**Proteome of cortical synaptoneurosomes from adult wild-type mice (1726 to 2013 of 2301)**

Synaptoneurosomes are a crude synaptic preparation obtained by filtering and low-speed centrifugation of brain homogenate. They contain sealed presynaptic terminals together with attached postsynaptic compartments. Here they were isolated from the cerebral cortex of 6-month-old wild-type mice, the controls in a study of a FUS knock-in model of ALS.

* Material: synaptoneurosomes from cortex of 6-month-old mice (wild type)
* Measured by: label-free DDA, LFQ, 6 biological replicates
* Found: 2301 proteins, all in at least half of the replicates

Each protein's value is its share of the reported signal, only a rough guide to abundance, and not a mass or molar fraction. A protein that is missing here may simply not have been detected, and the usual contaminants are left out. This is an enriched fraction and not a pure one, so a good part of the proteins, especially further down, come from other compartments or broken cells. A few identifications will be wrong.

| Gene | Accession | Protein name | Abundance (ppm) |
| --- | --- | --- | --- |
| Suox | Q8R086 | Sulfite oxidase, mitochondrial | 26 |
| Dnajb1 | Q9QYJ3 | DnaJ homolog subfamily B member 1 | 26 |
| Cat | P24270 | Catalase | 26 |
| Ttc19 | Q8CC21 | Tetratricopeptide repeat protein 19, mitochondrial | 26 |
| Pnpt1 | Q8K1R3 | Polyribonucleotide nucleotidyltransferase 1, mitochondrial | 26 |
| Agap3 | Q8VHH5 | Arf-GAP with GTPase, ANK repeat and PH domain-containing protein 3 | 26 |
| Calcoco1 | Q8CGU1 | Calcium-binding and coiled-coil domain-containing protein 1 | 26 |
| Fah | P35505 | Fumarylacetoacetase | 26 |
| Carhsp1 | Q9CR86 | Calcium-regulated heat stable protein 1 | 26 |
| Zc2hc1a | Q8BJH1 | Zinc finger C2HC domain-containing protein 1A | 26 |
| Lamtor5 | Q9D1L9 | Ragulator complex protein LAMTOR5 | 25 |
| Cpt2 | P52825 | Carnitine O-palmitoyltransferase 2, mitochondrial | 25 |
| Sars2 | Q9JJL8 | Serine--tRNA ligase, mitochondrial | 25 |
| Cacng2 | O88602 | Voltage-dependent calcium channel gamma-2 subunit | 25 |
| Tom1 | O88746 | Target of Myb1 membrane trafficking protein | 25 |
| Ptpn5 | P54830 | Tyrosine-protein phosphatase non-receptor type 5 | 25 |
| Mrpl37 | Q921S7 | Large ribosomal subunit protein mL37 | 25 |
| Ppif | Q99KR7 | Peptidyl-prolyl cis-trans isomerase F, mitochondrial | 25 |
| Ampd2 | Q9DBT5 | AMP deaminase 2 | 25 |
| Mpp1 | P70290 | 55 kDa erythrocyte membrane protein | 25 |
| Ppp1r12a | Q9DBR7 | Protein phosphatase 1 regulatory subunit 12A | 25 |
| Rheb | Q921J2 | GTP-binding protein Rheb | 25 |
| Arrb1 | Q8BWG8 | Beta-arrestin-1 | 25 |
| Nudt3 | Q9JI46 | Diphosphoinositol polyphosphate phosphohydrolase 1 | 25 |
| Ildr2 | B5TVM2 | Immunoglobulin-like domain-containing receptor 2 | 25 |
| Mcts1/Mcts2 | Q9DB27 | Malignant T-cell-amplified sequence 1 | 25 |
| Supv3l1 | Q80YD1 | ATP-dependent RNA helicase SUPV3L1, mitochondrial | 25 |
| Gfer | P56213 | FAD-linked sulfhydryl oxidase ALR | 25 |
| Nomo1 | Q6GQT9 | BOS complex subunit NOMO1 | 25 |
| Cul2 | Q9D4H8 | Cullin-2 | 25 |
| Gaa | P70699 | Lysosomal alpha-glucosidase | 25 |
| Ap1g1 | P22892 | AP-1 complex subunit gamma-1 | 25 |
| Lamp5 | Q9D387 | Lysosome-associated membrane glycoprotein 5 | 25 |
| Rab12 | P35283 | Ras-related protein Rab-12 | 25 |
| Gprc5b | Q923Z0 | G-protein coupled receptor family C group 5 member B | 25 |
| Mtor | Q9JLN9 | Serine/threonine-protein kinase mTOR | 25 |
| Lypla2 | Q9WTL7 | Acyl-protein thioesterase 2 | 24 |
| Arl8b | Q9CQW2 | ADP-ribosylation factor-like protein 8B | 24 |
| Entpd2 | O55026 | Ectonucleoside triphosphate diphosphohydrolase 2 | 24 |
| Dgke | Q9R1C6 | Diacylglycerol kinase epsilon | 24 |
| Rps17 | P63276 | Small ribosomal subunit protein eS17 | 24 |
| C2cd4c | Q5HZI2 | C2 calcium-dependent domain-containing protein 4C | 24 |
| Rexo2 | Q9D8S4 | Oligoribonuclease, mitochondrial | 24 |
| Gabrb3 | P63080 | Gamma-aminobutyric acid receptor subunit beta-3 | 24 |
| Dars2 | Q8BIP0 | Aspartate--tRNA ligase, mitochondrial | 24 |
| Chmp6 | P0C0A3 | Charged multivesicular body protein 6 | 24 |
| Isoc2a | P85094 | Isochorismatase domain-containing protein 2A | 24 |
| Rps6 | P62754 | Small ribosomal subunit protein eS6 | 24 |
| Vars1 | Q9Z1Q9 | Valine--tRNA ligase | 24 |
| Ech1 | O35459 | Delta(3,5)-Delta(2,4)-dienoyl-CoA isomerase, mitochondrial | 24 |
| Fkbp3 | Q62446 | Peptidyl-prolyl cis-trans isomerase FKBP3 | 24 |
| Gng4 | P50153 | Guanine nucleotide-binding protein G(I)/G(S)/G(O) subunit gamma-4 | 24 |
| Coa7 | Q921H9 | Cytochrome c oxidase assembly factor 7 | 24 |
| Arhgap44 | Q5SSM3 | Rho GTPase-activating protein 44 | 24 |
| Rab31 | Q921E2 | Ras-related protein Rab-31 | 24 |
| Agpat3 | Q9D517 | 1-acyl-sn-glycerol-3-phosphate acyltransferase gamma | 24 |
| Vps50 | Q8CI71 | Syndetin | 23 |
| Pgrmc2 | Q80UU9 | Membrane-associated progesterone receptor component 2 | 23 |
| Psmd1 | Q3TXS7 | 26S proteasome non-ATPase regulatory subunit 1 | 23 |
| Rps18 | P62270 | Small ribosomal subunit protein uS13 | 23 |
| FAM186A | Q9D9R9 | Protein FAM186A | 23 |
| Exoc8 | Q6PGF7 | Exocyst complex component 8 | 23 |
| Rab3gap1 | Q80UJ7 | Rab3 GTPase-activating protein catalytic subunit | 23 |
| Arhgap35 | Q91YM2 | Rho GTPase-activating protein 35 | 23 |
| Sh3bgrl | Q9JJU8 | Adapter Sh3bgrl | 23 |
| Ccny | Q8BGU5 | Cyclin-Y | 23 |
| Eif4g1 | Q6NZJ6 | Eukaryotic translation initiation factor 4 gamma 1 | 23 |
| Slc44a2 | Q8BY89 | Choline transporter-like protein 2 | 23 |
| Exoc1 | Q8R3S6 | Exocyst complex component 1 | 23 |
| Kcnj10 | Q9JM63 | ATP-sensitive inward rectifier potassium channel 10 | 23 |
| Acox1 | Q9R0H0 | Peroxisomal acyl-coenzyme A oxidase 1 | 23 |
| Dnaja4 | Q9JMC3 | DnaJ homolog subfamily A member 4 | 23 |
| Abhd10 | Q6PE15 | Palmitoyl-protein thioesterase ABHD10, mitochondrial | 23 |
| Mrpl40 | Q9Z2Q5 | Large ribosomal subunit protein mL40 | 23 |
| Mtdh | Q80WJ7 | Protein LYRIC | 23 |
| Marcksl1 | P28667 | MARCKS-related protein | 22 |
| Vps16 | Q920Q4 | Vacuolar protein sorting-associated protein 16 homolog | 22 |
| Slc12a6 | Q924N4 | Solute carrier family 12 member 6 | 22 |
| Pdpk1 | Q9Z2A0 | 3-phosphoinositide-dependent protein kinase 1 | 22 |
| Sirt5 | Q8K2C6 | NAD-dependent protein deacylase sirtuin-5, mitochondrial | 22 |
| Atic | Q9CWJ9 | Bifunctional purine biosynthesis protein ATIC | 22 |
| Glrx3 | Q9CQM9 | Glutaredoxin-3 | 22 |
| Prmt8 | Q6PAK3 | Protein arginine N-methyltransferase 8 | 22 |
| Txndc12 | Q9CQU0 | Thioredoxin domain-containing protein 12 | 22 |
| Fsd1 | Q7TPM6 | Fibronectin type III and SPRY domain-containing protein 1 | 22 |
| Glrx | Q9QUH0 | Glutaredoxin-1 | 22 |
| Agpat1 | O35083 | 1-acyl-sn-glycerol-3-phosphate acyltransferase alpha | 22 |
| Vta1 | Q9CR26 | Vacuolar protein sorting-associated protein VTA1 homolog | 22 |
| Ptma | P26350 | Prothymosin alpha | 22 |
| Tsg101 | Q61187 | Tumor susceptibility gene 101 protein | 22 |
| Tfrc | Q62351 | Transferrin receptor protein 1 | 22 |
| Acsl3 | Q9CZW4 | Fatty acid CoA ligase Acsl3 | 22 |
| Rras2 | P62071 | Ras-related protein R-Ras2 | 22 |
| Sv2c | Q69ZS6 | Synaptic vesicle glycoprotein 2C | 22 |
| Emb | P21995 | Embigin | 22 |
| Psmd6 | Q99JI4 | 26S proteasome non-ATPase regulatory subunit 6 | 22 |
| Arhgap21 | Q6DFV3 | Rho GTPase-activating protein 21 | 22 |
| Ptk2 | P34152 | Focal adhesion kinase 1 | 22 |
| Arl15 | Q8BGR6 | ADP-ribosylation factor-like protein 15 | 22 |
| Mrpl41 | Q9CQN7 | Large ribosomal subunit protein mL41 | 22 |
| Inpp1 | P49442 | Inositol polyphosphate 1-phosphatase | 22 |
| Nudt2 | P56380 | Bis(5'-nucleosyl)-tetraphosphatase [asymmetrical] | 22 |
| Cntn4 | Q69Z26 | Contactin-4 | 22 |
| Psme1 | P97371 | Proteasome activator complex subunit 1 | 21 |
| Flad1 | Q8R123 | FAD synthase | 21 |
| Lamp1 | P11438 | Lysosome-associated membrane glycoprotein 1 | 21 |
| Arsb | P50429 | Arylsulfatase B | 21 |
| Fmn2 | Q9JL04 | Formin-2 | 21 |
| Clpb | Q60649 | Mitochondrial disaggregase | 21 |
| Cox7a2l | Q61387 | Cytochrome c oxidase subunit 7A2-like, mitochondrial | 21 |
| Mrpl39 | Q9JKF7 | Large ribosomal subunit protein mL39 | 21 |
| Ppp1r1a | Q9ERT9 | Protein phosphatase 1 regulatory subunit 1A | 21 |
| Faim2 | Q8K097 | Protein lifeguard 2 | 21 |
| Rabggta | Q9JHK4 | Geranylgeranyl transferase type-2 subunit alpha | 21 |
| Ephx1 | Q9D379 | Epoxide hydrolase 1 | 21 |
| Shisa9 | Q9CZN4 | Protein shisa-9 | 21 |
| Gak | Q99KY4 | Cyclin-G-associated kinase | 21 |
| Ppp1ca | P62137 | Serine/threonine-protein phosphatase PP1-alpha catalytic subunit | 21 |
| Kcnb1 | Q03717 | Potassium voltage-gated channel subfamily B member 1 | 21 |
| Csde1 | Q91W50 | Cold shock domain-containing protein E1 | 21 |
| Psma4 | Q9R1P0 | Proteasome subunit alpha type-4 | 21 |
| Vps13a | Q5H8C4 | Intermembrane lipid transfer protein VPS13A | 21 |
| Plcl2 | Q8K394 | Inactive phospholipase C-like protein 2 | 21 |
| Ktn1 | Q61595 | Kinectin | 21 |
| Tmx1 | Q8VBT0 | Thioredoxin-related transmembrane protein 1 | 21 |
| Gatd1 | Q8BFQ8 | Glutamine amidotransferase-like class 1 domain-containing protein 1 | 21 |
| Ppm1a | P49443 | Protein phosphatase 1A | 20 |
| Fnbp1l | Q8K012 | Formin-binding protein 1-like | 20 |
| Lars2 | Q8VDC0 | Probable leucine--tRNA ligase, mitochondrial | 20 |
| Exoc5 | Q3TPX4 | Exocyst complex component 5 | 20 |
| Tars1 | Q9D0R2 | Threonine--tRNA ligase 1, cytoplasmic | 20 |
| Tm9sf3 | Q9ET30 | Transmembrane 9 superfamily member 3 | 20 |
| Preb | Q9WUQ2 | Guanine nucleotide-exchange factor SEC12 | 20 |
| Myo1b | P46735 | Unconventional myosin-Ib | 20 |
| Kcnip4 | Q6PHZ8 | Kv channel-interacting protein 4 | 20 |
| Rftn2 | Q8CHX7 | Raftlin-2 | 20 |
| Eif4e | P63073 | Eukaryotic translation initiation factor 4E | 20 |
| Mapk8ip3 | Q9ESN9 | C-Jun-amino-terminal kinase-interacting protein 3 | 20 |
| Scg5 | P12961 | Neuroendocrine protein 7B2 | 20 |
| Atpaf1 | Q811I0 | ATP synthase mitochondrial F1 complex assembly factor 1 | 20 |
| Dpp3 | Q99KK7 | Dipeptidyl peptidase 3 | 20 |
| Prex1 | Q69ZK0 | Phosphatidylinositol 3,4,5-trisphosphate-dependent Rac exchanger 1 protein | 20 |
| Rps5 | P97461 | Small ribosomal subunit protein uS7 | 20 |
| Sema7a | Q9QUR8 | Semaphorin-7A | 20 |
| Clint1 | Q99KN9 | Clathrin interactor 1 | 20 |
| Rab27b | Q99P58 | Ras-related protein Rab-27B | 20 |
| Celf2 | Q9Z0H4 | CUGBP Elav-like family member 2 | 20 |
| Plaa | P27612 | Phospholipase A-2-activating protein | 20 |
| Denr | Q9CQJ6 | Density-regulated protein | 20 |
| Mrtfb | P59759 | Myocardin-related transcription factor B | 20 |
| Pdcd10 | Q8VE70 | Programmed cell death protein 10 | 20 |
| Kif3b/Kif3c | Q61771 | Kinesin-like protein KIF3B | 20 |
| Lrrc47 | Q505F5 | Leucine-rich repeat-containing protein 47 | 20 |
| Tiprl | Q8BH58 | TIP41-like protein | 20 |
| Vps4a/Vps4b | Q8VEJ9 | Vacuolar protein sorting-associated protein 4A | 19 |
| Akap7 | O55074 | A-kinase anchor protein 7 isoform alpha | 19 |
| Them6 | Q80ZW2 | Protein THEM6 | 19 |
| Hebp1 | Q9R257 | Heme-binding protein 1 | 19 |
| Lgi3 | Q8K406 | Leucine-rich repeat LGI family member 3 | 19 |
| Ado | Q6PDY2 | 2-aminoethanethiol dioxygenase | 19 |
| Akap12 | Q9WTQ5 | A-kinase anchor protein 12 | 19 |
| Cmtm5 | Q9D6G9 | CKLF-like MARVEL transmembrane domain-containing protein 5 | 19 |
| Mrpl23 | O35972 | Large ribosomal subunit protein uL23m | 19 |
| Dap3 | Q9ER88 | Small ribosomal subunit protein mS29 | 19 |
| Nampt | Q99KQ4 | Nicotinamide phosphoribosyltransferase | 19 |
| Mrpl47 | Q8K2Y7 | Large ribosomal subunit protein uL29m | 19 |
| Tmem126a | Q9D8Y1 | Transmembrane protein 126A | 19 |
| Glg1 | Q61543 | Golgi apparatus protein 1 | 19 |
| Letmd1 | Q924L1 | LETM1 domain-containing protein 1 | 19 |
| Ankrd63 | A2ARS0 | Ankyrin repeat domain-containing protein 63 | 19 |
| Rps16 | P14131 | Small ribosomal subunit protein uS9 | 19 |
| Lzts3 | A2AHG0 | Leucine zipper putative tumor suppressor 3 | 19 |
| Enah | Q03173 | Protein enabled homolog | 19 |
| Pgs1 | Q8BHF7 | CDP-diacylglycerol--glycerol-3-phosphate 3-phosphatidyltransferase, mitochondrial | 19 |
| Tceal5 | Q8CCT4 | Transcription elongation factor A protein-like 5 | 19 |
| Elmod1 | Q3V1U8 | ELMO domain-containing protein 1 | 19 |
| G3bp2 | P97379 | Ras GTPase-activating protein-binding protein 2 | 19 |
| Clasp1 | Q80TV8 | CLIP-associating protein 1 | 19 |
| Wdr13 | Q91V09 | WD repeat-containing protein 13 | 19 |
| Mrps6 | P58064 | Small ribosomal subunit protein bS6m | 19 |
| Slc22a23 | Q3UHH2 | Solute carrier family 22 member 23 | 19 |
| Daam1 | Q8BPM0 | Disheveled-associated activator of morphogenesis 1 | 19 |
| Ptp4a1/Ptp4a2 | Q63739 | Protein tyrosine phosphatase type IVA 1 | 19 |
| Rabep1 | O35551 | Rab GTPase-binding effector protein 1 | 19 |
| Clpx | Q9JHS4 | ATP-dependent clpX-like chaperone, mitochondrial | 18 |
| Hnrnpd | Q60668 | Heterogeneous nuclear ribonucleoprotein D0 | 18 |
| Slc25a20 | Q9Z2Z6 | Mitochondrial carnitine/acylcarnitine carrier protein | 18 |
| Arhgap26 | Q6ZQ82 | Rho GTPase-activating protein 26 | 18 |
| Psmb7 | P70195 | Proteasome subunit beta type-7 | 18 |
| Bckdk | O55028 | Branched-chain alpha-ketoacid dehydrogenase kinase | 18 |
| Extl2 | Q9ES89 | Exostosin-like 2 | 18 |
| Rab24 | P35290 | Ras-related protein Rab-24 | 18 |
| Rgs12 | Q8CGE9 | Regulator of G-protein signaling 12 | 18 |
| Plxnd1 | Q3UH93 | Plexin-D1 | 18 |
| Osbpl10 | S4R1M9 | Oxysterol-binding protein-related protein 10 | 18 |
| Ache | P21836 | Acetylcholinesterase | 18 |
| Mesd | Q9ERE7 | LRP chaperone MESD | 18 |
| Cse1l | Q9ERK4 | Exportin-2 | 18 |
| Vps13c | Q8BX70 | Intermembrane lipid transfer protein VPS13C | 18 |
| Ptcd3 | Q14C51 | Small ribosomal subunit protein mS39 | 18 |
| Mrps35 | Q8BJZ4 | Small ribosomal subunit protein mS35 | 18 |
| Pptc7 | Q6NVE9 | Protein phosphatase PTC7 homolog | 18 |
| Tmed2 | Q9R0Q3 | Transmembrane emp24 domain-containing protein 2 | 18 |
| Rps14 | P62264 | Small ribosomal subunit protein uS11 | 18 |
| Rpl35 | Q6ZWV7 | Large ribosomal subunit protein uL29 | 18 |
| Farsb | Q9WUA2 | Phenylalanine--tRNA ligase beta subunit | 17 |
| Mrpl46 | Q9EQI8 | Large ribosomal subunit protein mL46 | 17 |
| Mcat | Q8R3F5 | Malonyl-CoA-acyl carrier protein transacylase, mitochondrial | 17 |
| Dclk2 | Q6PGN3 | Serine/threonine-protein kinase DCLK2 | 17 |
| Nif3l1 | Q9EQ80 | NIF3-like protein 1 | 17 |
| Elmo1 | Q8BPU7 | Engulfment and cell motility protein 1 | 17 |
| Pcp4l1 | Q6W8Q3 | Purkinje cell protein 4-like protein 1 | 17 |
| Vbp1 | P61759 | Prefoldin subunit 3 | 17 |
| Txnrd1 | Q9JMH6 | Thioredoxin reductase 1, cytoplasmic | 17 |
| Yme1l1 | O88967 | ATP-dependent zinc metalloprotease YME1L1 | 17 |
| Adcy2 | Q80TL1 | Adenylate cyclase type 2 | 17 |
| Coq5 | Q9CXI0 | 2-methoxy-6-polyprenyl-1,4-benzoquinol methylase, mitochondrial | 17 |
| Acyp2 | P56375 | Acylphosphatase-2 | 17 |
| Eprs1 | Q8CGC7 | Bifunctional glutamate/proline--tRNA ligase | 17 |
| Pgls | Q9CQ60 | 6-phosphogluconolactonase | 17 |
| Gps1 | Q99LD4 | COP9 signalosome complex subunit 1 | 17 |
| Snx4 | Q91YJ2 | Sorting nexin-4 | 17 |
| Lmtk3 | Q5XJV6 | Serine/threonine-protein kinase LMTK3 | 17 |
| Taco1 | Q8K0Z7 | Translational activator of cytochrome c oxidase 1 | 17 |
| Hccs | P53702 | Holocytochrome c-type synthase | 17 |
| Apbb1 | Q9QXJ1 | Amyloid beta precursor protein binding family B member 1 | 17 |
| Dab2ip | Q3UHC7 | Disabled homolog 2-interacting protein | 16 |
| Asphd2 | Q80VP9 | Aspartate beta-hydroxylase domain-containing protein 2 | 16 |
| Gmps | Q3THK7 | GMP synthase [glutamine-hydrolyzing] | 16 |
| Kars1 | Q99MN1 | Lysine--tRNA ligase | 16 |
| Clstn1 | Q9EPL2 | Calsyntenin-1 | 16 |
| Qki | Q9QYS9 | KH domain-containing RNA-binding protein QKI | 16 |
| Rars1 | Q9D0I9 | Arginine--tRNA ligase, cytoplasmic | 16 |
| Rpl38 | Q9JJI8 | Large ribosomal subunit protein eL38 | 16 |
| Mtres1 | Q9CQF4 | Mitochondrial transcription rescue factor 1 | 16 |
| Tars2 | Q3UQ84 | Threonine--tRNA ligase, mitochondrial | 16 |
| Rab9a | Q9R0M6 | Ras-related protein Rab-9A | 16 |
| Vps28 | Q9D1C8 | Vacuolar protein sorting-associated protein 28 homolog | 16 |
| Brsk2 | Q69Z98 | Serine/threonine-protein kinase BRSK2 | 16 |
| Tdrkh | Q80VL1 | Tudor and KH domain-containing protein | 16 |
| Slk | O54988 | STE20-like serine/threonine-protein kinase | 16 |
| Rab33b | O35963 | Ras-related protein Rab-33B | 16 |
| Scarb2 | O35114 | Lysosome membrane protein 2 | 16 |
| Ipo7 | Q9EPL8 | Importin-7 | 16 |
| Mark1 | Q8VHJ5 | Serine/threonine-protein kinase MARK1 | 16 |
| Daam2 | Q80U19 | Disheveled-associated activator of morphogenesis 2 | 16 |
| Ttn | A2ASS6 | Titin | 16 |
| Bcas3 | Q8CCN5 | BCAS3 microtubule associated cell migration factor | 15 |
| Sgsm1 | Q8BPQ7 | Small G protein signaling modulator 1 | 15 |
| Rabl6 | Q5U3K5 | Rab-like protein 6 | 15 |
| Nmt1 | O70310 | Glycylpeptide N-tetradecanoyltransferase 1 | 15 |
| Ndufaf5 | A2APY7 | Arginine-hydroxylase NDUFAF5, mitochondrial | 15 |
| Tomm34 | Q9CYG7 | Mitochondrial import receptor subunit TOM34 | 15 |
| M6pr | P24668 | Cation-dependent mannose-6-phosphate receptor | 15 |
| Jam3 | Q9D8B7 | Junctional adhesion molecule C | 15 |
| Psmd8 | Q9CX56 | 26S proteasome non-ATPase regulatory subunit 8 | 15 |
| Atp9a | O70228 | Probable phospholipid-transporting ATPase IIA | 15 |
| Gspt1/Gspt2 | Q8R050 | Eukaryotic peptide chain release factor GTP-binding subunit ERF3A | 15 |
| Cbr4 | Q91VT4 | 3-oxoacyl-[acyl-carrier-protein] reductase | 15 |
| Slc6a3 | Q61327 | Sodium-dependent dopamine transporter | 15 |
| Uba5 | Q8VE47 | Ubiquitin-like modifier-activating enzyme 5 | 15 |
| Tacc1 | Q6Y685 | Transforming acidic coiled-coil-containing protein 1 | 15 |
| Itm2b | O89051 | Integral membrane protein 2B | 15 |
| Rrbp1 | Q99PL5 | Ribosome-binding protein 1 | 15 |
| Rdh14 | Q9ERI6 | Retinol dehydrogenase 14 | 15 |
| Tenm4 | Q3UHK6 | Teneurin-4 | 15 |
| Qrsl1 | Q9CZN8 | Glutamyl-tRNA(Gln) amidotransferase subunit A, mitochondrial | 15 |
| Acp1 | Q9D358 | Low molecular weight phosphotyrosine protein phosphatase | 15 |
| Stx8 | O88983 | Syntaxin-8 | 14 |
| Rell2 | Q8BRJ3 | RELT-like protein 2 | 14 |
| Cpm | Q80V42 | Carboxypeptidase M | 14 |
| Stub1 | Q9WUD1 | E3 ubiquitin-protein ligase CHIP | 14 |
| Cnnm1 | Q0GA42 | Metal transporter CNNM1 | 14 |
| Arfgef2 | A2A5R2 | Brefeldin A-inhibited guanine nucleotide-exchange protein 2 | 14 |
| Uqcc1 | Q9CWU6 | Ubiquinol-cytochrome c reductase complex assembly factor 1 | 14 |
| Fn3krp | Q8K274 | Ketosamine-3-kinase | 14 |
| Ccdc51 | Q3URS9 | Mitochondrial potassium channel | 14 |
| Cdh6 | P97326 | Cadherin-6 | 14 |
| Jup | Q02257 | Junction plakoglobin | 14 |
| Serbp1 | Q9CY58 | SERPINE1 mRNA-binding protein 1 | 14 |
| Ddah2 | Q99LD8 | Putative hydrolase DDAH2 | 14 |
| Eipr1 | Q8K0G5 | EARP and GARP complex-interacting protein 1 | 14 |
| Plgrkt | Q9D3P8 | Plasminogen receptor (KT) | 14 |
| Pisd | Q8BSF4 | Phosphatidylserine decarboxylase proenzyme, mitochondrial | 14 |
| Ssr4 | Q62186 | Translocon-associated protein subunit delta | 14 |
| Bnip3 | O55003 | BCL2/adenovirus E1B 19 kDa protein-interacting protein 3 | 14 |
| Vac14 | Q80WQ2 | Protein VAC14 homolog | 14 |
| Scrn3 | Q3TMH2 | Secernin-3 | 14 |